**Pseudomonas aeruginosa cadA (Putative metal-transporting P-type ATPase)**

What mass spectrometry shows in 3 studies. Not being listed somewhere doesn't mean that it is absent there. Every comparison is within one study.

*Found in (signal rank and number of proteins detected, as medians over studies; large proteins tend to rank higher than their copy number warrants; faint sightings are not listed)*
• cultured cells  no. 1400 of 2700 (3 studies, 1400 to 1500)

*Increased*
• Pseudomonas aeruginosa UCBPP-PA14 cells in MOPS minimal medium; nutrient-replete growth vs 48 h nitrogen starvation: 1.9× (n=4)

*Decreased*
• Pseudomonas aeruginosa UCBPP-PA14 cells in MOPS minimal medium; 24 h carbon starvation (after nitrogen starvation) vs 48 h nitrogen starvation: 1.7× (n=4)